## Calsyntenin 1 (CLSTN1), Felis catus [A0A2I2UGS6]

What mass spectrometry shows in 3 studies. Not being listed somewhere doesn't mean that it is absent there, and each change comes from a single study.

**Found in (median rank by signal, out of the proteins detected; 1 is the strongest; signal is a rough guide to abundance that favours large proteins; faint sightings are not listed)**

brain: #600 of 1300 (1 study)
skeletal muscle: #770 of 2100 (1 study)
blood serum: #730 of 1600 (1 study)